== Zinc-regulated GTPase metalloprotein activator 1 (Zng1), Mus musculus [Q8VEH6] ==

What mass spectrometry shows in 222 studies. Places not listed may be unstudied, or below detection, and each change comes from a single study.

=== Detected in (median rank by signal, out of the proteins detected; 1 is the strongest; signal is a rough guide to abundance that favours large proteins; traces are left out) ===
Hepa 1-6 cells  no. 350 of 7800 (1 study)
ovary  no. 870 of 5900 (1 study)
round spermatids  no. 1300 of 6100 (2 studies, 1200 to 1300)
NSC-34 cells  no. 1400 of 6300 (1 study)
reticulocytes  no. 940 of 2500 (1 study)
C2C12 myoblasts  no. 790 of 1700 (1 study)
lung adenocarcinoma cells  no. 1500 of 5500 (1 study)
BV-2 cells  no. 1800 of 8100 (1 study)
spermatocytes  no. 1700 of 7000 (1 study)
muscle stem cells  no. 1700 of 6900 (1 study)
cancer-associated fibroblasts  no. 1700 of 5500 (1 study)
naive CD4+ T cells  no. 1300 of 3100 (1 study)
cytotoxic T cells  no. 2000 of 6700 (4 studies, 1300 to 3500)
small cell lung cancer cells  no. 1900 of 5700 (1 study)
mini-oocytes  no. 1900 of 6000 (1 study)
C2C12 cells  no. 2000 of 6100 (2 studies, 860 to 3000)
B16 cells  no. 1900 of 5600 (1 study)
testis  no. 2000 of 5900 (7 studies, 1100 to 2600)
bEnd.3 cells  no. 1900 of 5300 (2 studies, 1200 to 2600)
primary myoblasts  no. 2100 of 6000 (1 study)
CGR8 cells  no. 2100 of 6000 (1 study)
alveolar macrophages  no. 1700 of 4000 (1 study)
NCU10K cells  no. 1600 of 3600 (1 study)
diaphragm  no. 2200 of 6100 (1 study)
mammary tumor cells  no. 1500 of 2700 (1 study)
8-cell embryo  no. 1400 of 2400 (1 study)
CD8+ T cells  no. 2500 of 7100 (7 studies, 1800 to 5400)
MutuDC cells  no. 2400 of 6400 (1 study)
LLC cells  no. 2200 of 5500 (1 study)
lung fibroblasts  no. 2500 of 7100 (1 study)
N9 microglia  no. 2400 of 6300 (1 study)
pluripotent stem cells  no. 2500 of 7000 (1 study)
spermatogonia  no. 2600 of 7300 (1 study)
LM3 cells  no. 2300 of 5800 (1 study)
iKras PDAC cells  no. 2300 of 5100 (1 study)
B16-F10 cells  no. 2800 of 7400 (1 study)
spinal cord neural stem cells  no. 2400 of 5400 (1 study)
epididymal white adipose tissue  no. 2600 of 6100 (2 studies)
embryonic cerebral cortex  no. 2600 of 6200 (2 studies, 1200 to 4000)
NIH-3T3 cells  no. 2800 of 6800 (3 studies, 1300 to 3300)
MH22a cells  no. 2700 of 6300 (1 study)
activated splenocytes  no. 2400 of 5000 (1 study)
gastrocnemius muscle  no. 2300 of 4700 (2 studies)
AML12 cells  no. 2200 of 4100 (3 studies, 1400 to 3500)
cortical neurons  no. 2600 of 5500 (2 studies, 1300 to 3800)
peritoneal macrophages  no. 2900 of 6800 (1 study)
immortalized bone marrow-derived macrophages  no. 2400 of 4800 (2 studies)
Ba/F3 cells  no. 2600 of 5300 (2 studies, 2500 to 2700)
embryonic stem cells  no. 2500 of 5000 (23 studies, middle half 1800 to 2900)
morula  no. 2000 of 3300 (1 study)
mast cells  no. 2900 of 6600 (1 study)
E0771 cells  no. 2800 of 6000 (1 study)
embryonic fibroblasts  no. 2900 of 6600 (14 studies, middle half 2800 to 3400)
retinal progenitor cells  no. 2500 of 4700 (1 study)
hepatocytes  no. 3200 of 7600 (3 studies, 2500 to 4600)
embryo head  no. 3200 of 7400 (1 study)
Th2 cells  no. 3200 of 7200 (2 studies, 1700 to 4700)
podocytes  no. 3300 of 7400 (1 study)
T cells  no. 3400 of 7400 (1 study)
heart  no. 2900 of 5400 (4 studies, 940 to 4900)
full-grown oocytes  no. 2600 of 4200 (1 study)
gastruloids  no. 2800 of 5000 (1 study)
soleus muscle  no. 2800 of 4800 (3 studies, 1800 to 2900)
colon epithelial cells  no. 3200 of 6200 (2 studies, 1300 to 5100)
cortical astrocytes  no. 3300 of 6500 (1 study)
brown adipose tissue  no. 3200 of 6000 (5 studies, 2000 to 4600)
mIMCD3 cells  no. 3000 of 5400 (1 study)
blood progenitor cells  no. 3800 of 8300 (1 study)
activated CD4+ T cells  no. 2900 of 4800 (1 study)
MIN6 cells  no. 3200 of 5600 (2 studies, 1600 to 4800)
pancreatic cancer cells  no. 3600 of 7100 (1 study)
kidney medullary cells  no. 2800 of 4200 (1 study)
pancreatic islets  no. 3900 of 8400 (3 studies, 3800 to 5300)
neural stem cells  no. 3300 of 6000 (2 studies, 2200 to 4500)
skeletal muscle  no. 2900 of 4600 (3 studies, 2300 to 3700)
pericytes  no. 3100 of 5000 (1 study)
spinal cord stem cell cultures  no. 3800 of 7700 (1 study)
B cells  no. 3700 of 7000 (2 studies, 2900 to 4500)
pancreatic cancer organoids  no. 3200 of 5100 (1 study)
blastocyst  no. 2900 of 4200 (1 study)
primary neurons  no. 4300 of 9200 (1 study)
γδT17 cells  no. 3500 of 6100 (1 study)
skin fibroblasts  no. 3300 of 5400 (1 study)
immortalized macrophages  no. 3200 of 4900 (1 study)
pancreas  no. 4000 of 7400 (2 studies, 3300 to 4600)
posterior presomitic mesoderm  no. 4000 of 7400 (1 study)
liver  no. 3800 of 6400 (22 studies, middle half 3000 to 4300)
nucleus accumbens  no. 3500 of 5400 (1 study)
spinal cord macrophages  no. 4400 of 8400 (1 study)
bone marrow-derived macrophages  no. 4100 of 7200 (2 studies, 4100 to 4200)
hepatoma cells  no. 4500 of 8600 (1 study)
ML-1 cells  no. 4100 of 7000 (1 study)
CD4+ T cells  no. 3800 of 6100 (3 studies, 3000 to 4400)
retina  no. 4200 of 7300 (1 study)
IMG microglial cells  no. 4400 of 7700 (2 studies, 3700 to 5100)
small intestine  no. 4200 of 6900 (1 study)
anterior presomitic mesoderm  no. 4400 of 7500 (1 study)
somites  no. 4400 of 7500 (1 study)
head  no. 3900 of 5800 (1 study)
brain endothelial cells  no. 4300 of 7200 (1 study)
subcutaneous adipose tissue  no. 4800 of 8700 (1 study)
visceral adipose tissue  no. 4800 of 8700 (1 study)
gonadal adipose tissue  no. 4100 of 6400 (1 study)
activated B cells  no. 4600 of 7800 (2 studies, 4200 to 4900)
hypothalamus  no. 4200 of 6300 (1 study)
tenocytes  no. 4100 of 6200 (1 study)
brain  no. 4400 of 6900 (5 studies, 900 to 6700)
kidney  no. 4700 of 7700 (6 studies, 2800 to 5700)
spleen  no. 4800 of 8100 (5 studies, 440 to 5400)
thymus  no. 4800 of 7900 (2 studies, 4700 to 4800)
neuroblastoma tumor  no. 4900 of 8200 (2 studies, 4400 to 5400)
hippocampus  no. 4600 of 7300 (5 studies, 2400 to 5000)
glomeruli  no. 5400 of 9700 (1 study)
thalamus  no. 5300 of 8800 (1 study)
lymph node T cells  no. 4800 of 7000 (1 study)
intestinal epithelial cells  no. 5000 of 7300 (1 study)
fibroblasts  no. 5200 of 7900 (1 study)
hippocampal neurons  no. 5400 of 8000 (1 study)
kidney glomerulus  no. 5900 of 8800 (1 study)

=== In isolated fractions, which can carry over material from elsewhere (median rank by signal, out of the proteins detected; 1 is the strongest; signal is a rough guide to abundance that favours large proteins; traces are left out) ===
brain endothelial cells, extracellular vesicles  no. 430 of 4900 (1 study)

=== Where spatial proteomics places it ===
cytosol (UniProt gives nucleus)  E14TG2a cells
cytoplasm (UniProt gives nucleus)  liver

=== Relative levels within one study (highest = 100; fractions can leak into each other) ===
BV-2 cells 100, cultured microglia 4, microglia 2
liver 100, kidney 71, brain 52
fractions of neural stem cells: cytosol 100, whole 54, nucleus 9

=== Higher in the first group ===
LPS + IL-4 stimulation vs naive [primary B cells from mouse lymph nodes, activated in culture]: 7.5× (n=3)
LPS and IL-4 (24 h) vs naive [CD19+ B cells sorted from lymph nodes of adult C57BL/6 mice]: 2.5× (n=3)
TLR9 ligand added vs none, in wild-type B cells stimulated with anti-IgM and anti-CD40 [splenic CD23+ B cells from mice, purified and stimulated in vitro]: 1.8× (n=4)
TLR9 ligand added vs none, in Rock1 knockout B cells stimulated with anti-IgM and anti-CD40 [splenic CD23+ B cells from mice, purified and stimulated in vitro]: 1.7× (n=4)
anti-CD40 + IL-4 (40 h) vs naive [B cells purified from lymph nodes of adult C57BL/6 mice]: 2.9× (n=3)
anti-IgM (40 h) vs naive [B cells purified from lymph nodes of adult C57BL/6 mice]: 3.6× (n=3)
anti-IgM + anti-CD40 (40 h) vs naive [B cells purified from lymph nodes of adult C57BL/6 mice]: 6.2× (n=3)
anti-IgM + anti-CD40 + IL-4 (40 h) vs naive [B cells purified from lymph nodes of adult C57BL/6 mice]: 6.1× (n=3)
anti-IgM + IL-4 (40 h) vs naive [B cells purified from lymph nodes of adult C57BL/6 mice]: 4.5× (n=3)
leukemia with heterozygous mutant IL7R vs control pro/pre-B cells [sorted CD45-intermediate B220-intermediate IgM-negative pro- and pre-B cell precursors from bone marrow of mice]: 1.7× (n=3)
CD3/CD28 activation for 48 h vs non-stimulated, empty vector [primary CD4+ T cells from mice transduced with an empty vector]: 1.7× (n=4)
CD3/CD28 stimulation for 48 h vs not stimulated, Foxk1 knockout [CD8+ T cells from wild-type mice]: 5.3× (n=4)
day 3 vs day 0 of reprogramming, CYLD-deficient [mouse embryonic fibroblasts and early iPSC colonies during reprogramming with Yamanaka factors]: 5× (n=3)
epiblast-like stem cells (72 h) vs 2iL ground state [mouse E14Tg2a embryonic stem cells]: 1.7× (n=3)
2iL to serum/LIF for 3 days vs 2iL [mouse E14Tg2a embryonic stem cells]: 1.9× (n=3)
2iL to serum/LIF for 7 days vs 2iL [mouse E14Tg2a embryonic stem cells]: 1.7× (n=3)
LPS (24 h) vs untreated, in wild type cells [immortalized adult-derived mouse microglial (IMG) cells]: 1.6× (n=3)
LPS (24 h) vs untreated, in Kdm5b knockout cells [immortalized adult-derived mouse microglial (IMG) cells]: 1.5× (n=3)
LPS (24 h) vs untreated, in MARCKS knockout cells [immortalized mouse macrophages with CRISPR MARCKS knockout]: 2.1× (n=3)
high-fat diet-induced obesity vs chow-fed control [inguinal white adipose tissue of adult male C57BL/6J mice]: 2.2× (n=5)
ethanol vs untreated, in wild-type cells [mouse kidney medullary (KM) cells]: 2.6× (n=3)
ethanol vs untreated, in Bbs4 knockout cells [mouse kidney medullary (KM) cells]: 2.8× (n=3)
hepatocyte-specific Atg7 knockout vs control [cytoplasmic fraction of livers from 3-month-old C57BL/6 mice]: 2.2×
HCC recurrence vs no recurrence [distant normal liver tissue of mice with hepatocellular carcinoma]: 1.7× (n=7)
IL-4 and IL-33 vs untreated [cultured primary mouse mast cells]: 1.6× (n=4)
IgE, IL-4 and IL-33 vs untreated [cultured primary mouse mast cells]: 1.6× (n=4)
4F mini-oocytes (day 21) vs in vivo fully grown oocytes [oocyte-like cells (mini-oocytes) induced in culture from mouse embryonic stem cells vs fully grown oocytes collected from ovaries of mice]: 2.6× (n=3)
8F mini-oocytes (day 21) vs in vivo fully grown oocytes [oocyte-like cells (mini-oocytes) induced in culture from mouse embryonic stem cells vs fully grown oocytes collected from ovaries of mice]: 2.6× (n=3)
zygotene vs leptotene spermatocytes [sorted male germ cells from mouse testis]: 2.1× (n=3)

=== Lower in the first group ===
wild-type C. rodentium-attached cells (6 dpi) vs uninfected [EpCAM+ colonic epithelial cells sorted from distal colon of C57BL/6 mice]: 1.5× (n=3)
CRM12 C. rodentium-attached cells (6 dpi) vs uninfected [EpCAM+ colonic epithelial cells sorted from distal colon of C57BL/6 mice]: 1.5× (n=3)
ZNG1 mutant vs wild type, both with Beng50 [cultured mouse cells with mutant ZNG1 vs cultured mouse cells with wild-type ZNG1]: quantified only in WT Beng50 (n=4)
CYLD-deficient vs wild-type, day 3 of reprogramming [mouse embryonic fibroblasts and early iPSC colonies during reprogramming with Yamanaka factors]: 1.8× (n=3)
120 h vs 0 h [mouse embryonic stem cell-derived gastruloids]: 1.5× (n=3)
72 h vs 0 h [mouse embryonic stem cell-derived gastruloids]: 1.6× (n=3)
96 h vs 0 h [mouse embryonic stem cell-derived gastruloids]: 1.6× (n=3)
postnatal day 5 vs day 2 [oocytes isolated from mouse ovaries]: 2.3× (n=6)
4 weeks vs 1 week of age [spleen of C57BL/6J mice]: 1.8× (n=10)

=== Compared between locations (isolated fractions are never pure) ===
MoVes vs large EVs [extracellular vesicles from mouse 4T1 breast cancer cells]: 6.5× lower (n=3)
kidney vs brain [Mus musculus]: 1.3× higher (n=2)
liver vs brain [Mus musculus]: 1.9× higher (n=2)
nucleus vs whole cell input [mouse neural stem cells]: 5.8× lower (n=4)
nucleus vs cytosol [mouse neural stem cells]: 11× lower (n=4)